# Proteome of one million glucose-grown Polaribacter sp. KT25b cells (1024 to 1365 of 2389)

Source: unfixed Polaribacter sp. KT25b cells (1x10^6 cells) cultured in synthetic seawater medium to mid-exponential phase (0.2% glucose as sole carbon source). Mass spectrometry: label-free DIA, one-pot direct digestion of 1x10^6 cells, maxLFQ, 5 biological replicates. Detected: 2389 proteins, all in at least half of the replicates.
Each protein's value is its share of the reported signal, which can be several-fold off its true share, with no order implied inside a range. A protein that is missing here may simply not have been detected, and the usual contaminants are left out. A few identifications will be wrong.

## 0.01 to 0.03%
A0A1H1KT63 – Lactaldehyde dehydrogenase
A0A1H1KTG9 – 7-keto-8-aminopelargonate synthetase
A0A1H1KV74 – Thioredoxin 1
A0A1H1KWJ7 – DNA-binding transcriptional regulator, MerR family
A0A1H1KWL8 – Uncharacterized protein
A0A1H1KXK5 – Predicted metal-dependent phosphohydrolase, HD superfamily
A0A1H1KXM4
A0A1H1KYL1 – DNA primase
A0A1H1KZ80 – Protein-export membrane protein SecG
A0A1H1KZJ3 – Type I site-specific deoxyribonuclease
A0A1H1KZM3 – Peptidoglycan hydrolase
A0A1H1KZM6 – Uncharacterized protein
A0A1H1KZP1 – Demethylmenaquinone methyltransferase
A0A1H1KZT4 – Transcriptional regulator
A0A1H1L0P4 – LruC domain-containing protein
A0A1H1L150 – Lipopolysaccharide-assembly
A0A1H1L1Z6 – Glycosyl hydrolases family 2, TIM barrel domain
A0A1H1L2R6 – Uncharacterized membrane protein
A0A1H1L3Q2 – Formylglycine-generating enzyme, required for sulfatase activity, contains SUMF1/FGE domain
A0A1H1L4A1 – Na(+)-translocating NADH-quinone reductase subunit D
A0A1H1L4J9 – Protein involved in gliding motility GldA
A0A1H1L4K7 – Haloacid dehalogenase superfamily, subfamily IA, variant 3 with third motif having DD or ED
A0A1H1L4V5 – Ribosome maturation factor RimM
A0A1H1L5N3 – Uncharacterized protein
A0A1H1L6S3 – Transcriptional regulator, AraC family
A0A1H1L722 – Arylsulfatase A
A0A1H1L7R7 – Right handed beta helix region
A0A1H1L9G8 – Gas vesicle protein
A0A1H1LAY5 – Phosphonoacetate hydrolase
A0A1H1LCZ1 – Anthranilate phosphoribosyltransferase
A0A1H1LDC8 – Cell division transport system ATP-binding protein
A0A1H1LEX3 – Uncharacterized protein
A0A1H1LFS5 – Uncharacterized protein
A0A1H1LIL7 – Uncharacterized hydrophobic domain-containing protein
A0A1H1LIY7 – Uncharacterized protein
A0A1H1LIY9 – Phospholipid/cholesterol/gamma-HCH transport system permease protein
A0A1H1LJ50 – Glutamate synthase domain-containing protein 2
A0A1H1LJI4 – Thioredoxin reductase (NADPH)
A0A1H1LK53 – Uncharacterized protein
A0A1H1LLC5 – 3-hydroxyanthranilate 3,4-dioxygenase
A0A1H1LLS4 – NADH dehydrogenase
A0A1H1LNC7 – 6-phosphogluconolactonase
A0A1H1LQ31 – Magnesium chelatase subunit I
A0A1H1LQ60 – TonB-linked outer membrane protein, SusC/RagA family
A0A1H1LSV2 – Uncharacterized protein
A0A1H1LT06 – Shikimate dehydrogenase
A0A1H1LTW0 – Uncharacterized protein
A0A1H1LU41 – Glutamyl-tRNA reductase
A0A1H1LU47 – Phosphohistidine phosphatase
A0A1H1LUJ2 – Hydroxymethylbilane synthase
A0A1H1LVX5 – Phage shock protein C (PspC) family protein
A0A1H1LXT2 – ATPase family associated with various cellular activities (AAA)
A0A1H1LY50 – Uncharacterized protein
A0A1H1LZW8 – Uncharacterized protein
A0A1H1M0E2 – Protein-tyrosine phosphatase
A0A1H1M385 – XTP/dITP diphosphohydrolase
A0A1H1M4K3 – 2-succinyl-5-enolpyruvyl-6-hydroxy-3-cyclohexene-1-carboxylate synthase
A0A1H1M4N0 – Phosphoglycerol transferase MdoB
A0A1H1M563 – 2-keto-4-pentenoate hydratase/2-oxohepta-3-ene-1,7-dioic acid hydratase (Catechol pathway)
A0A1H1M5R6 – Uncharacterized protein
A0A1H1M6U2 – Uncharacterized protein
A0A1H1M766 – Uncharacterized protein
A0A1H1M8L0 – Uncharacterized domain 1-containing protein
A0A1H1M8W4 – ABC-2 type transport system ATP-binding protein
A0A1H1M996 – DNA polymerase III, delta subunit
A0A1H1M9P3 – Uncharacterized membrane protein YjjP, DUF1212 family
A0A1H1M9P6 – Uncharacterized protein
A0A1H1MAP5 – Phosphatidylglycerol--prolipoprotein diacylglyceryl transferase
A0A1H1MCN4 – DNA replication and repair protein RecF
A0A1H1MHV1 – Glutamate 5-kinase
A0A1H1MIX8 – N-acetyltransferase domain-containing protein
A0A1H1MNU7 – Uncharacterized protein
A0A1H1MPA0 – Uncharacterized protein
A0A1H1MQ52 – Peptidase family M48
A0A1H1MRT6 – Bacillithiol biosynthesis deacetylase BshB1
A0A1H1MSP3 – Uncharacterized protein
A0A1H1MU57 – Uncharacterized protein
A0A1H1MW13 – Imidazolonepropionase
A0A1H1MW45 – Fur family transcriptional regulator, ferric uptake regulator
A0A1H1MWR5 – Imidazolonepropionase
A0A1H1MZV8 – Putative ABC transport system permease protein
A0A1H1N1Q6 – Histidinol dehydrogenase
A0A1H1N284 – Imidazole glycerol phosphate synthase subunit HisF
A0A1H1N313 – Uncharacterized conserved protein, Alpha-E superfamily
A0A1H1N4H8 – Imidazole glycerol phosphate synthase subunit HisH
A0A1H1N4M6 – Superfamily II DNA and RNA helicase
A0A1H1N8V6 – Ricin-type beta-trefoil lectin domain-containing protein
A0A1H1NAE2 – Two component transcriptional regulator, LytTR family
A0A1H1NCD0 – Uncharacterized protein
A0A1H1NDH7 – 5'-nucleotidase
A0A1H1NDW0 – Site-specific DNA-methyltransferase (adenine-specific)
A0A1H1NEQ7 – Uncharacterized membrane protein YhaH, DUF805 family
A0A1H1NH94 – Zinc carboxypeptidase
A0A1H1NIE8 – Papain family cysteine protease
A0A1H1NKJ5 – Putative intracellular protease/amidase
A0A1H1NLD0 – DEAD/DEAH box helicase
A0A1H1NLW6 – Cystathionine beta-synthase
A0A1H1NML1 – Translation initiation factor 1
A0A1H1NMR4 – Uridine phosphorylase
A0A1H1NMU6 – ABC-type nitrate/sulfonate/bicarbonate transport system, substrate-binding protein
A0A1H1NRC8 – S1 motif domain-containing protein
A0A1H1NSB1 – Putative quinone oxidoreductase, YhdH/YhfP family
A0A1H1NSE2 – Aminopeptidase P Metallo peptidase. MEROPS family M24B
A0A1H1NTI2 – Uncharacterized protein
A0A1H1NU37 – Pyridoxal phosphate homeostasis protein
A0A1H1NUF2 – Acyl-CoA reductase (LuxC)
A0A1H1NV06 – Periplasmic chaperone for outer membrane proteins Skp
A0A1H1NVE5 – Sodium/proton antiporter, CPA1 family
A0A1H1NXK9 – Bacillithiol system protein YtxJ
A0A1H1NYV7 – Acyl-CoA hydrolase
A0A1H1P4B7 – Lipopolysaccharide export system ATP-binding protein
A0A1H1P4P4 – 3-dehydroquinate dehydratase
A0A1H1P4Z3 – DUF4105 domain-containing protein
A0A1H1P5Y0 – PKD domain-containing protein
A0A1H1P5Y9 – Starch-binding associating with outer membrane
A0A1H1P6E6 – TonB-linked outer membrane protein, SusC/RagA family
A0A1H1P7F2 – Nitrogen fixation protein FixH
A0A1H1P7T4 – cAMP-binding domain of CRP or a regulatory subunit of cAMP-dependent protein kinases
A0A1H1P9X5 – Uncharacterized protein
A0A1H1PCP6 – Uncharacterized protein
A0A1H1PD37 – ATP-dependent DNA helicase RecQ
A0A1H1PEV2 – Methionyl-tRNA formyltransferase
A0A1H1PFC4 – Por secretion system C-terminal sorting domain-containing protein
A0A1H1PIF4 – Fic family protein
A0A1H1PLQ9 – Peptide chain release factor 3
A0A1H1PM55 – Signal transduction histidine kinase
A0A1H1PMD4 – 3-deoxy-manno-octulosonate cytidylyltransferase (CMP-KDO synthetase)
A0A1H1PMH2 – Phosphoglycolate phosphatase
A0A1H1PMS4 – Isopentenyl-diphosphate Delta-isomerase
A0A1H1PP91 – Zinc carboxypeptidase
A0A1H1PPF9 – Amino acid/polyamine/organocation transporter, APC superfamily
A0A1H1PU41 – Uncharacterized protein
A0A1H1PUU7 – Capsular exopolysaccharide family
A0A1H1PVG5 – DNA repair protein RecN
A0A1H1PVM8 – Coenzyme A biosynthesis bifunctional protein CoaBC
A0A1H1PW24 – 4-hydroxy-tetrahydrodipicolinate synthase
A0A1H1PWB9 – Uncharacterized conserved protein
A0A1H1PY08 – Phosphate starvation-inducible protein PhoH
A0A1H1PYF7 – Protein involved in gliding motility GldG
A0A1H1Q087 – Predicted dehydrogenase
A0A1H1Q0T8 – Uncharacterized protein
A0A1H1Q1P8 – Galactokinase
A0A1H1Q202 – Glucose-1-phosphate adenylyltransferase
A0A1H1Q231 – Type I restriction enzyme, S subunit
A0A1H1Q3A4 – DNA sulfur modification protein DndC
A0A1H1Q3S2 – Uncharacterized protein
A0A1H1Q3Y0 – DNA sulfur modification protein DndD
A0A1H1Q607 – Pseudouridine synthase
A0A1H1Q8K3 – Restriction endonuclease S subunit
A0A1H1Q8L4 – Site-specific DNA-methyltransferase (adenine-specific)
A0A1H1QB37 – TPR_REGION domain-containing protein
A0A1H1QC98 – Uncharacterized protein
A0A1H1QD18 – WbqC-like protein family protein
A0A1H1QDA6 – Glycosyltransferase involved in cell wall bisynthesis
A0A1H1QDS6 – Ribosomal RNA small subunit methyltransferase E
A0A1H1QN44 – NAD(P)-dependent dehydrogenase, short-chain alcohol dehydrogenase family
A0A1H1QQ11 – TetR_C_23 domain-containing protein
A0A1H1QR93 – 3-oxoacyl-[acyl-carrier-protein] synthase-3
A0A1H1QRQ2 – Cytidine deaminase
A0A1H1QRS8 – Por secretion system C-terminal sorting domain-containing protein
A0A1H1QSP0 – Putative colanic acid biosynthesis acetyltransferase WcaF
A0A1H1QTR0 – Four helix bundle protein
A0A1H1QW22 – Glutamate dehydrogenase/leucine dehydrogenase
A0A1H1QWD0 – Outer membrane transport energization protein ExbD
A0A1H1QY55 – Glutamine synthetase
A0A1H1QY90 – GAF domain-containing protein
A0A1H1QYV3 – Uncharacterized protein
A0A1H1QZU7 – X-prolyl-dipeptidyl aminopeptidase
A0A1H1R1Q0 – H+/Cl-antiporter ClcA
A0A1H1R1W7 – Enoyl-CoA hydratase
A0A1H1R2C5 – Diadenylate cyclase
A0A1H1R2G8 – Uncharacterized protein
A0A1H1R2U9 – Uncharacterized protein
A0A1H1R420 – Long-chain fatty acid transport protein
A0A1H1R531 – Diphosphomevalonate decarboxylase
A0A1H1R595 – L-lactate dehydrogenase
A0A1H1R5X8 – Dipeptidyl-peptidase-4
A0A1H1R6B2 – Proton-dependent oligopeptide transporter, POT family
A0A1H1R7C3 – Peptidyl-prolyl cis-trans isomerase (Rotamase)-cyclophilin family
A0A1H1R7C4 – 5'-nucleotidase SurE
A0A1H1R8W4 – Ergothioneine biosynthesis protein EgtB
A0A1H1R963 – Ribosomal RNA small subunit methyltransferase G
A0A1H1RA31 – UDP-N-acetylmuramate--L-alanine ligase
A0A1H1RAC3 – UDP-N-acetylmuramoylalanine--D-glutamate ligase
A0A1H1RBX4 – AraC-type DNA-binding protein
A0A1H1RFQ0 – Uncharacterized protein
A0A1H1RH16 – Holliday junction ATP-dependent DNA helicase RuvA
A0A1H1RH95 – Transcriptional regulator
A0A1H1RM77 – Uncharacterized protein
A0A1H1RMR4 – NAD kinase
A0A1H1RNC3 – Outer membrane receptor proteins, mostly Fe transport
A0A1H1RPQ5 – Glutamate racemase
A0A1H1RRJ9 – Acyl-CoA hydrolase
A0A1H1RRX4 – ATP-binding cassette, subfamily F, uup
A0A1H1RS95 – Iron (Metal) dependent repressor, DtxR family
A0A1H1RT18 – Uncharacterized protein
A0A1H1RT65 – Glycosyltransferase involved in cell wall bisynthesis
A0A1H1RTB4 – Spore coat polysaccharide biosynthesis protein SpsF
A0A1H1RVN4 – ABC-2 type transport system ATP-binding protein
A0A1H1RYE1 – Hemoglobin/transferrin/lactoferrin receptor protein
A0A1H1RZN1 – Protein involved in gliding motility GldH
A0A1H1S376 – DUF1456 domain-containing protein
A0A1H1S3J3 – N5-carboxyaminoimidazole ribonucleotide mutase
A0A1H1S5U6 – Uncharacterized protein
A0A1H1S6W9 – Quinol:cytochrome c oxidoreductase membrane protein
A0A1H1S9C8 – Sulf_transp domain-containing protein
A0A1H1S9F8 – Single-stranded DNA-binding protein
A0A1H1S9J8 – Molybdenum cofactor guanylyltransferase
A0A1H1SB62 – Phosphate transporter
A0A1H1SCQ6 – Uncharacterized protein
A0A1H1SE44 – Murein DD-endopeptidase MepM and murein hydrolase activator NlpD, contain LysM domain
A0A1H1SEB5 – Tryptophan 2,3-dioxygenase apoenzyme
A0A1H1SH12 – Membrane protein involved in the export of O-antigen and teichoic acid
A0A1H1SHT7 – Transcriptional regulator, AsnC family
A0A1H1SKT3 – DNA repair protein RadA
A0A1H1SLB1 – Thioredoxin
A0A1H1SLC7 – YD repeat-containing protein
A0A1H1SLK8 – Glucose/galactose transporter
A0A1H1SN52 – Thioredoxin
A0A1H1SNB8 – Uncharacterized protein
A0A1H1SPB2 – Polymer-forming protein
A0A1H1SPY6 – Protein involved in gliding motility SprE
A0A1H1SQS5 – Aldehyde dehydrogenase (NAD+)
A0A1H1SQY6 – Predicted oxidoreductase
A0A1H1SSR6 – Uncharacterized protein
A0A1H1ST95 – Serine aminopeptidase, S33
A0A1H1STS1 – Uncharacterized protein
A0A1H1STS3 – Membrane fusion protein, multidrug efflux system
A0A1H1SUJ5 – Glycerol-3-phosphate dehydrogenase
A0A1H1SV16 – Deoxyuridine 5'-triphosphate nucleotidohydrolase
A0A1H1SVP1 – Glycerol-3-phosphate dehydrogenase
A0A1H1SXJ2 – Glutamate--tRNA ligase
A0A1H1SXN4 – Methyltransferase domain-containing protein
A0A1H1SY22 – D-3-phosphoglycerate dehydrogenase
A0A1H1SZR8 – DNA mismatch repair protein MutS
A0A1H1SZU3 – Uncharacterized protein
A0A1H1T1I0 – Glyoxylase, beta-lactamase superfamily II
A0A1H1T2A3 – Pimeloyl-ACP methyl ester carboxylesterase
A0A1H1T445 – Polyphosphate kinase 2, PA0141 family
A0A1H1T5G4 – GLPGLI family protein
A0A1H1T742 – Lipocalin-like domain-containing protein
A0A1H1T8D9 – Uncharacterized protein
A0A1H1TB47 – Alginate lyase
A0A1H1TE58 – Signal transduction histidine kinase
A0A1H1TEW9 – TonB-linked outer membrane protein, SusC/RagA family

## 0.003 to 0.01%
A0A1H1KTT2 – Trehalase
A0A1H1KU14 – Uncharacterized protein
A0A1H1KVJ0 – Ribosomal RNA small subunit methyltransferase I
A0A1H1KWC9 – Ig-like domain-containing protein
A0A1H1KX03 – Uncharacterized protein
A0A1H1KXR5 – Type III restriction enzyme
A0A1H1KXW5 – Uncharacterized protein
A0A1H1KY18 – Arabinogalactan endo-beta-1,4-galactanase
A0A1H1L093 – ATP-dependent Clp protease proteolytic subunit
A0A1H1L2F2 – Aldose 1-epimerase
A0A1H1L496 – Transporter, NhaC family
A0A1H1L4N9 – Putative porin
A0A1H1L5W2 – Uncharacterized protein
A0A1H1L841 – Uncharacterized sulfatase
A0A1H1L936 – CarboxypepD_reg-like domain-containing protein
A0A1H1LA73 – Phosphoribosyl-ATP pyrophosphohydrolase
A0A1H1LBA8 – Adenine deaminase
A0A1H1LK62 – Uncharacterized protein
A0A1H1LKQ0 – Kynureninase
A0A1H1LNG8 – Isoquinoline 1-oxidoreductase, beta subunit
A0A1H1LXP2 – TIGR00266 family protein
A0A1H1LYJ2 – Uncharacterized protein
A0A1H1LZ83 – 2,4-dienoyl-CoA reductase (NADPH2)
A0A1H1M0P5 – Diaminopimelate epimerase
A0A1H1M122 – Uncharacterized protein
A0A1H1M1A2 – 16S rRNA (Cytidine1402-2'-O)-methyltransferase
A0A1H1M1C3 – Endolytic murein transglycosylase
A0A1H1M1C6 – Glycosyltransferase, catalytic subunit of cellulose synthase and poly-beta-1,6-N-acetylglucosamine synthase
A0A1H1M3C4 – Stealth protein CR1, conserved region 1
A0A1H1M3M2 – Glycosyltransferase involved in cell wall bisynthesis
A0A1H1M5V4 – KDO2-lipid IV(A) lauroyltransferase
A0A1H1M7V9 – Lipoprotein-releasing system ATP-binding protein LolD
A0A1H1MEF8 – Uncharacterized protein YjbI, contains pentapeptide repeats
A0A1H1MGC8 – Uncharacterized protein
A0A1H1MI31 – Phytoene desaturase
A0A1H1MI40 – Por secretion system C-terminal sorting domain-containing protein
A0A1H1MIX9 – L-threonine aldolase
A0A1H1MKA0 – Peroxiredoxin
A0A1H1MLL8 – Uncharacterized membrane protein
A0A1H1MQR3 – Antitoxin component YwqK of the YwqJK toxin-antitoxin module
A0A1H1MVK6 – Outer membrane receptor proteins, mostly Fe transport
A0A1H1N325 – Transglutaminase-like enzyme, putative cysteine protease
A0A1H1N6X3 – ATP-dependent RNA helicase DeaD
A0A1H1NGT4 – Uncharacterized protein
A0A1H1NHX3 – Sortilin-Vps10 domain-containing protein
A0A1H1NIQ8 – Non-specific serine/threonine protein kinase
A0A1H1NLZ3 – Tetratricopeptide repeat-containing protein
A0A1H1NRJ4 – Nicotinate-nucleotide--dimethylbenzimidazole phosphoribosyltransferase
A0A1H1NVU6 – DNA polymerase-3 subunit epsilon
A0A1H1NY15 – dTTP/UTP pyrophosphatase
A0A1H1P0E4 – CarboxypepD_reg-like domain-containing protein
A0A1H1P0R5 – NAD-dependent protein deacylase
A0A1H1P3U0 – GAF sensor signal transduction histidine kinase
A0A1H1P5R2 – Transcriptional regulator, GntR family
A0A1H1P6Y4 – Poly(Beta-D-mannuronate) lyase
A0A1H1P9X6 – 2-dehydro-3-deoxygluconokinase
A0A1H1PDS2 – Branched-chain amino acid aminotransferase
A0A1H1PGE5 – Uncharacterized protein
A0A1H1PR87 – Multidrug efflux pump subunit AcrA (Membrane-fusion protein)
A0A1H1PRJ8 – Outer membrane protein TolC
A0A1H1PWK2 – Uncharacterized protein
A0A1H1PXG8 – Membrane protein TerC, possibly involved in tellurium resistance
A0A1H1Q2X9 – Uncharacterized protein
A0A1H1Q8M4 – Uncharacterized protein
A0A1H1QST2 – Glycosyltransferase
A0A1H1QUU9 – PAP2 superfamily protein
A0A1H1QWD4 – Outer membrane transport energization protein TonB
A0A1H1R5B9 – Uncharacterized protein
A0A1H1R740 – Peptidase family M1
A0A1H1R936 – NAD(P)H dehydrogenase (Quinone)
A0A1H1RB26 – Transcriptional regulator MraZ
A0A1H1RCV5 – Uncharacterized protein
A0A1H1RFX4 – Protein SCO1/2
A0A1H1RI97 – Purine nucleoside phosphorylase
A0A1H1RL03 – Uncharacterized protein
A0A1H1RL22 – Probable dual-specificity RNA methyltransferase RlmN
A0A1H1RLG8 – Type IV pili methyl-accepting chemotaxis transducer N-term
A0A1H1RLI8 – PAP2 superfamily protein
A0A1H1RTG8 – dTDP-4-dehydrorhamnose 3,5-epimerase
A0A1H1RZP6 – Cell fate regulator YaaT, PSP1 superfamily (Controls sporulation, competence, biofilm development)
A0A1H1S0P0 – UPF0176 protein SAMN05216503_2987
A0A1H1S1L9 – Uncharacterized protein
A0A1H1S6Z6 – Cytochrome c oxidase subunit 1
A0A1H1S7R0 – Nucleotide-binding universal stress protein, UspA family
A0A1H1S7T4 – tRNA pseudouridine synthase B
A0A1H1SFQ4 – Putative hydrolase of the HAD superfamily
A0A1H1SGD9 – Fe-S cluster biogenesis protein NfuA, 4Fe-4S-binding domain
A0A1H1SIK1 – DNA polymerase-3 subunit delta
A0A1H1SIZ3 – Uncharacterized metal-binding protein YceD, DUF177 family
A0A1H1SP25 – ABC-2 type transport system ATP-binding protein
A0A1H1SUR2 – Transporter, NhaC family
A0A1H1SX55 – Sec-independent protein translocase protein TatA
A0A1H1SZF9 – SpoU rRNA Methylase family protein
A0A1H1TB13 – dCMP deaminase
A0A1H1TDP8 – Uncharacterized protein
A0A1H1TDT3 – Por secretion system C-terminal sorting domain-containing protein
A0A1H1TGH3 – TonB-linked outer membrane protein, SusC/RagA family